**Yersinia pestis Glutamine ABC transporter substrate-binding protein GlnH (glnH)**

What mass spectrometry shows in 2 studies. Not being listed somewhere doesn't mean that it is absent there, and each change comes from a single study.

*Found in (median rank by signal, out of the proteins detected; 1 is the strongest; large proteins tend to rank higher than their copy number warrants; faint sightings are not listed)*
- flea proventriculus (Yersinia pestis with Xenopsylla cheopis); rank 67 of 1300 (1 study)
- cultured cells; rank 770 of 1600 (1 study)

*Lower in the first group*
- Yersinia pestis KIM10+ grown in LB broth at 21 °C to mid-exponential phase; hdfR deletion vs wild type, grown at 21 °C: 1.6-fold (n=5)
- Yersinia pestis KIM10+ grown in LB broth at 37 °C to mid-exponential phase; hdfR deletion vs wild type, grown at 37 °C: 2.1-fold (n=5)